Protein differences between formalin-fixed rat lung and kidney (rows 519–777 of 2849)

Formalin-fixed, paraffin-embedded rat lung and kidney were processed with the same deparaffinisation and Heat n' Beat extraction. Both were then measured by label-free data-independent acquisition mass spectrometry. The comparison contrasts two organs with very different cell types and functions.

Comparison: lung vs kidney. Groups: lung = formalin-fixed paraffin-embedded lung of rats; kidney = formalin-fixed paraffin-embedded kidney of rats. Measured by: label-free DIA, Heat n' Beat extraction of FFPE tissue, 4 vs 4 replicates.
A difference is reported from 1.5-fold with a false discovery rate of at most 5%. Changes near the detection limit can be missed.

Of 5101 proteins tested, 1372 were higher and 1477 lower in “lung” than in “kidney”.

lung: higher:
Gene name,Protein name,Fold,Consistent replicates
Gnb4,Guanine nucleotide-binding protein subunit beta-4,5.5×,4/4
Lgals3,Galectin-3,5.5×,4/4
Crip2,Cysteine-rich protein 2,5.5×,4/4
Gnao1,Guanine nucleotide-binding protein G(o) subunit alpha,5.4×,4/4
Cspg4,Chondroitin sulfate proteoglycan 4,5.4×,4/4
Tagln,Transgelin,5.4×,4/4
ENSRNOG00000064589,Ig-like domain-containing protein,5.4×,4/4
Mug6,"C3 and PZP-like, alpha-2-macroglobulin domain containing 8",5.4×,4/4
Serpina3k,Serine protease inhibitor A3K,5.4×,4/4
Fermt3,FERM domain containing kindlin 3,5.3×,4/4
Pde3a,"cGMP-inhibited 3',5'-cyclic phosphodiesterase 3A",5.3×,4/4
Bcam,Basal cell adhesion molecule,5.3×,4/4
Itgam,Integrin subunit alpha D,5.3×,4/4
Apoa1,Apolipoprotein A-I,5.3×,4/4
Cep170,Centrosomal protein of 170 kDa,5.2×,4/4
Cd44,CD44 antigen,5.2×,4/4
Stom,,5.2×,4/4
Grk5,G protein-coupled receptor kinase 5,5.2×,4/4
Myh14,Myosin heavy chain 14,5.2×,4/4
Mal2,MAL2A,5.2×,4/4
C4b,Complement C4B,5.2×,4/4
Nol3,Nucleolar protein 3,5.2×,4/4
Dpt,Dermatopontin,5.1×,4/4
Sntb1,,5.1×,4/4
A1m,Alpha-1-macroglobulin,5.1×,4/4
Kank4,KN motif and ankyrin repeat domains 4,5.1×,4/4
Rcsd1,RCSD domain containing 1,5.1×,4/4
Map6,Microtubule-associated protein 6,5.1×,4/4
Lum,Lumican,5.1×,4/4
Heph,Hephaestin,5.1×,4/4
Aldh3b1,Aldehyde dehydrogenase,5.1×,4/4
Kng2,Kininogen 2,5.1×,4/4
Kdsr,,5.1×,4/4
Tmsb4x,Thymosin beta-4,5×,4/4
Fhod1,Formin homology 2 domain containing 1,5×,4/4
Bgn,Biglycan,5×,4/4
Niban1,Protein Niban 1,5×,4/4
ENSRNOG00000069878,Uncharacterized protein,5×,4/4
Adgrf5,Adhesion G protein-coupled receptor F5,4.9×,4/4
Hspb6,Heat shock protein beta-6,4.9×,4/4
Jcad,Junctional cadherin 5 associated,4.9×,4/4
Lyn,Tyrosine-protein kinase Lyn,4.9×,4/4
Rasip1,Ras-interacting protein 1,4.9×,4/4
C8a,Complement C8 alpha chain,4.9×,4/4
Fga,Fibrinogen alpha chain,4.8×,4/4
Septin4,Sept4 protein,4.8×,4/4
Kank2,KN motif and ankyrin repeat domain-containing protein 2,4.8×,4/4
Itga9,Integrin subunit alpha 9,4.8×,4/4
Icam2,Intercellular adhesion molecule 2,4.8×,4/4
Ddx43,RNA helicase,4.8×,2/2
Flna,,4.8×,4/4
Ptma,Prothymosin alpha,4.7×,4/4
Cyp2b1,Cytochrome P450 2B1,4.7×,4/4
Ehd4,EH-domain containing 4,4.7×,4/4
Pcif1,mRNA (2'-O-methyladenosine-N(6)-)-methyltransferase,4.7×,3/3
P20759,Ig gamma-1 chain C region,4.7×,4/4
Itih4,Inter-alpha-trypsin inhibitor heavy chain 4,4.7×,4/4
Limd1,LIM domain-containing protein 1,4.7×,4/4
Palmd,Palmdelphin,4.7×,4/4
Krt18,"Keratin, type I cytoskeletal 18",4.6×,4/4
Col6a1,Collagen alpha-1(VI) chain,4.6×,4/4
Fgb,Fibrinogen beta chain,4.6×,4/4
Tmem109,Voltage-gated monoatomic cation channel TMEM109,4.6×,4/4
Myo1b,Unconventional myosin-Ib,4.6×,4/4
Crp,C-reactive protein,4.6×,4/4
RT1-Aw2,"Class I histocompatibility antigen, Non-RT1.A alpha-1 chain",4.6×,4/4
Cyria,,4.6×,4/4
Prkar2b,cAMP-dependent protein kinase type II-beta regulatory subunit,4.5×,4/4

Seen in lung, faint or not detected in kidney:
Gene,Description,Replicates detected
Rbm33,RNA-binding protein 33,4/4
Plod1,"Procollagen-lysine,2-oxoglutarate 5-dioxygenase 1",4/4
Padi2,Protein-arginine deiminase type-2,4/4
Nipsnap3a,Nipsnap homolog 3A (C. elegans),4/4
Rhbdf1,Inactive rhomboid protein 1,4/4
Gimap7,GIMAP7,4/4
Phlpp1,PH domain leucine-rich repeat protein phosphatase 1,4/4
Dynlrb2,Dynein light chain roadblock,4/4
Rtn2,Reticulon,4/4
Kcnab2,Voltage-gated potassium channel subunit beta-1,4/4
Cwc27,Spliceosome-associated protein CWC27 homolog,4/4
Trpv2,Transient receptor potential cation channel subfamily V member 2,4/4
Mtss2,,4/4
Fmn1,Formin 1,4/4
Adam32,ADAM metallopeptidase domain 32,4/4
Spint1,Kunitz-type protease inhibitor 1,4/4
Plin4,Perilipin 4,4/4
Speg,Striated muscle-specific serine/threonine-protein kinase,4/4
Stbd1,Starch-binding domain-containing protein 1,4/4
Hspb7,Heat shock protein beta-7,4/4
Cnst,"Consortin, connexin sorting protein",4/4
Fry,,4/4
Arhgap25,Rho GTPase activating protein 25,4/4
6430548M08Rikl,RIKEN cDNA 6430548M08 gene like,4/4
Arhgap6,Rho GTPase activating protein 6,4/4
Ctdspl,protein-serine/threonine phosphatase,4/4
Spag6l,Sperm-associated antigen 6,4/4
Adgrl3,Adhesion G protein-coupled receptor L3,4/4
Sugp1,SURP and G-patch domain-containing protein 1,4/4
Piezo1,Piezo-type mechanosensitive ion channel component 1,4/4
Pacrg,Parkin coregulated,4/4
Stat5a,Signal transducer and activator of transcription,4/4
Apobec2,,4/4
Rsph1,,4/4
Antxr2,,4/4
Plekhh2,"Pleckstrin homology, MyTH4 and FERM domain containing H2",4/4
Dhx8,ATP-dependent RNA helicase DHX8,4/4
Gckr,Glucokinase regulatory protein,4/4
Arap3,"ArfGAP with RhoGAP domain, ankyrin repeat and PH domain 3",4/4
Slc27a3,long-chain-fatty-acid--CoA ligase,4/4
Hk3,Hexokinase-3,4/4
Sgcb,Beta-sarcoglycan,4/4
Gja1,Gap junction alpha-1 protein,4/4
Cebpb,CCAAT/enhancer-binding protein beta,4/4
Cntfr,Ciliary neurotrophic factor receptor subunit alpha,4/4
Ctnnal1,Alpha-catulin,4/4
Golm2,,4/4
Rab38,Ras-related protein Rab,4/4
Scgb3a2,,4/4
Ttc21a,Tetratricopeptide repeat domain 21A,4/4
Poglut1,Protein O-glucosyltransferase 1,4/4
Dop1b,DOP1 leucine zipper like protein B,4/4
Ctdspl2,CTD small phosphatase like 2,4/4
Ubtd2,,4/4
Sh3d21,SH3 domain containing 21,4/4

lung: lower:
Symbol,Description,Fold,Consistent replicates
Tpmt,Thiopurine S-methyltransferase,11×,4/4
L2hgdh,,11×,4/4
Mccc1,"Methylcrotonoyl-CoA carboxylase subunit alpha, mitochondrial",10×,4/4
Ndufa2,,10×,4/4
Ndufs6l1,,10×,4/4
Shmt2,Serine hydroxymethyltransferase,10×,4/4
Pccb,,10×,4/4
Hagh,"Hydroxyacylglutathione hydrolase, mitochondrial",10×,4/4
Ndufv1,"NADH dehydrogenase [ubiquinone] flavoprotein 1, mitochondrial",10×,4/4
Hacl1,2-hydroxyacyl-CoA lyase 1,10×,4/4
Pccb,"Propionyl-CoA carboxylase beta chain, mitochondrial",10×,4/4
Mmut,"Methylmalonyl-CoA mutase, mitochondrial",10×,4/4
Mrps18b,Small ribosomal subunit protein mS40,10×,2/2
Fahd2a,"Oxaloacetate tautomerase FAHD2A, mitochondrial",10×,4/4
Acot1,Acyl-coenzyme A thioesterase 1,10×,4/4
Bckdhb,"2-oxoisovalerate dehydrogenase subunit beta, mitochondrial",10×,4/4
Abcb8,Mitochondrial potassium channel ATP-binding subunit,10×,4/4
Fuom,L-fucose mutarotase,10×,4/4
Ndufv2,"NADH dehydrogenase [ubiquinone] flavoprotein 2, mitochondrial",10×,4/4
Myom1,Myomesin-1,10×,4/4
Ndufb4,NADH dehydrogenase [ubiquinone] 1 beta subcomplex subunit 4,9.9×,4/4
Lgmn,Legumain,9.8×,4/4
Sdha,"Succinate dehydrogenase [ubiquinone] flavoprotein subunit, mitochondrial",9.8×,4/4
Comt,Catechol O-methyltransferase,9.7×,4/4
Slc15a2,Solute carrier family 15 member 2,9.7×,2/2
Cox6a1,"Cytochrome c oxidase subunit 6A1, mitochondrial",9.7×,4/4
Atp5pf,"ATP synthase peripheral stalk subunit F6, mitochondrial",9.7×,4/4
Ephx2,Bifunctional epoxide hydrolase 2,9.6×,4/4
Phgdh,D-3-phosphoglycerate dehydrogenase,9.6×,4/4
Fh,"Fumarate hydratase, mitochondrial",9.6×,4/4
Cox5b,"Cytochrome c oxidase subunit 5B, mitochondrial",9.4×,4/4
Aifm1,"Apoptosis-inducing factor 1, mitochondrial",9.4×,4/4
Ctsa,Carboxypeptidase,9.4×,4/4
Uqcrc1,"Cytochrome b-c1 complex subunit 1, mitochondrial",9.4×,4/4
Mt-co2,Cytochrome c oxidase subunit 2,9.3×,4/4
Galm,Galactose mutarotase,9.3×,4/4
Hmgcl,"Hydroxymethylglutaryl-CoA lyase, mitochondrial",9.2×,4/4
Ndufa8,NADH dehydrogenase [ubiquinone] 1 alpha subcomplex subunit 8,9.2×,4/4
Hspd1,"60 kDa heat shock protein, mitochondrial",9.1×,4/4
Vill,Villin-like,9.1×,2/2
Vdac1,Non-selective voltage-gated ion channel VDAC1,9×,4/4
Impa2,Inositol monophosphatase 2,9×,3/3
Pepd,Xaa-Pro dipeptidase,9×,4/4
Acad8,"Isobutyryl-CoA dehydrogenase, mitochondrial",9×,4/4
Acat1,"Acetyl-CoA acetyltransferase, mitochondrial",9×,4/4
Coq7,"NADPH-dependent 3-demethoxyubiquinone 3-hydroxylase, mitochondrial",8.9×,4/4
Atp5f1c,"ATP synthase F(1) complex subunit gamma, mitochondrial",8.9×,4/4
Rbm47,RNA-binding protein 47,8.8×,4/4
Acsf3,Acyl-CoA synthetase family member 3,8.8×,4/4
Msrb2,"Methionine-R-sulfoxide reductase B2, mitochondrial",8.8×,4/4
Ndufb6,NADH dehydrogenase [ubiquinone] 1 beta subcomplex subunit 6,8.8×,4/4
Gsta2,Glutathione S-transferase alpha-2,8.7×,4/4
Asrgl1,Isoaspartyl peptidase/L-asparaginase,8.6×,4/4
Ndufa6,NADH dehydrogenase [ubiquinone] 1 alpha subcomplex subunit 6,8.6×,4/4
Echs1,"Enoyl-CoA hydratase, mitochondrial",8.6×,4/4
Ndufa5,NADH dehydrogenase [ubiquinone] 1 alpha subcomplex subunit 5,8.6×,4/4
Cluh,Clustered mitochondria protein homolog,8.6×,4/4
Atp5f1b,"ATP synthase F(1) complex catalytic subunit beta, mitochondrial",8.5×,4/4
Dab2,Disabled homolog 2,8.5×,4/4
Dld,"Dihydrolipoyl dehydrogenase, mitochondrial",8.5×,4/4
Prdx3,"Thioredoxin-dependent peroxide reductase, mitochondrial",8.5×,4/4
Atp6v1a,V-type proton ATPase catalytic subunit A,8.4×,4/4
Ndufc2,,8.4×,4/4
Ndufa12,NADH dehydrogenase [ubiquinone] 1 alpha subcomplex subunit 12,8.4×,4/4
L3hypdh,,8.3×,4/4
Lad1,Ladinin 1,8.3×,4/4
Hspe1,"10 kDa heat shock protein, mitochondrial",8.3×,4/4
Cpq,Carboxypeptidase Q,8.3×,4/4

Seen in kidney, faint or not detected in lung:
Gene,Protein,Replicates detected
A1cf,APOBEC1 complementation factor,4/4
Slco1a1,Solute carrier organic anion transporter family member 1A1,4/4
Ghitm,Growth hormone-inducible transmembrane protein,4/4
Gsdme,Gasdermin E,4/4
Sult1c2al1,Sulfotransferase,4/4
Casr,Extracellular calcium-sensing receptor,4/4
Taco1,Translational activator of cytochrome c oxidase 1,4/4
Mrpl54,Large ribosomal subunit protein mL54,4/4
Gatc,"Glutamyl-tRNA(Gln) amidotransferase subunit C, mitochondrial",4/4
Aqp2,Aquaporin-2,4/4
Sfxn2,Sidoreflexin,4/4
Acsm1,medium-chain acyl-CoA ligase,4/4
Selenov,Selenoprotein V,4/4
Keg1,Glycine N-acyltransferase-like protein Keg1,4/4
Rars2,"Probable arginine--tRNA ligase, mitochondrial",4/4
Fdx2,"Ferredoxin-2, mitochondrial",4/4
Arfgef3,ARFGEF family member 3,4/4
Atp5hl1,,4/4
Mrps25,Small ribosomal subunit protein mS25,4/4
Gadd45gip1,Large ribosomal subunit protein mL64,4/4
Rmnd1,,4/4
Nphs2,Podocin,4/4
Mrps6,Small ribosomal subunit protein bS6m,4/4
Nphs1,Nephrin,4/4
Tcaim,"T-cell activation inhibitor, mitochondrial",4/4
Nudt8,,4/4
Lzts3,Leucine zipper tumor suppressor family member 3,4/4
Ftcd,Formimidoyltransferase-cyclodeaminase,4/4
Gramd1b,GRAM domain containing 1B,4/4
Trpv4,Transient receptor potential cation channel subfamily V member 4,4/4
Adgrg1,Adhesion G-protein coupled receptor G1,4/4
Ndufa11,NADH dehydrogenase [ubiquinone] 1 alpha subcomplex subunit 11,4/4
Rhpn1,"Rhophilin, Rho GTPase binding protein 1",4/4
Lrrc19,Leucine-rich repeat-containing protein 19,4/4
AABR07009260.1,,4/4
Pts,6-pyruvoyl tetrahydrobiopterin synthase,4/4
Slc34a3,Sodium-dependent phosphate transport protein 2C,4/4
Gpm6a,Neuronal membrane glycoprotein M6-a,4/4
Fam185a,"Family with sequence similarity 185, member A",4/4
Nherf4,NHERF family PDZ scaffold protein 4,4/4
Mrpl51,Large ribosomal subunit protein mL51,4/4
Hook1,Hook microtubule-tethering protein 1,4/4
Slc5a10,Sodium/mannose cotransporter SLC5A10,4/4
Kif21a,Kinesin family member 21A,4/4
Fermt1,FERM domain containing kindlin 1,4/4
Alas1,"5-aminolevulinate synthase, non-specific, mitochondrial",4/4
Prr15,,4/4
Tpp2,Tripeptidyl-peptidase 2,4/4
Hnf4a,Hepatocyte nuclear factor 4-alpha,4/4
Rab17,Ras-related protein Rab-17,4/4
Ncoa7,Nuclear receptor coactivator 7,4/4
Crabp1,Cellular retinoic acid-binding protein 1,4/4
Pex6,Peroxisomal ATPase PEX6,4/4
Cyp4a10,Cytochrome P450 4A10,4/4
Camsap3,"Calmodulin regulated spectrin-associated protein family, member 3",4/4
P3h2,Prolyl 3-hydroxylase 2,4/4
Slc37a4,Solute carrier family 37 member 4,4/4
Nadsyn1,Glutamine-dependent NAD(+) synthetase,4/4
Clcnkb,Chloride channel protein ClC-Kb,4/4
Crtap,Cartilage associated protein,4/4
Slc16a4,Monocarboxylate transporter 5,4/4
Nudt13,"NAD(P)H pyrophosphatase NUDT13, mitochondrial",4/4
Srcin1,SRC kinase signaling inhibitor 1,4/4
Gramd1a,Protein Aster-A,4/4
Pnkd,,4/4
Dmac2l,"ATP synthase subunit s, mitochondrial",4/4
Oxa1l,,4/4
Fars2,"Phenylalanine--tRNA ligase, mitochondrial",4/4